## TG 47:4

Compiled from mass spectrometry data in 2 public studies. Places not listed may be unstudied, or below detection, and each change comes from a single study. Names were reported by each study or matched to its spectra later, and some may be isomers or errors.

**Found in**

  ear skin (Mus musculus) [1 study]
  inguinal adipose tissue (Mus musculus) [1 study]
  perigonadal adipose tissue (Mus musculus) [1 study]

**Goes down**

  Spade vs wild type at 10 weeks, in ear skin of mice at 10 weeks of age: 6.8-fold (n=3)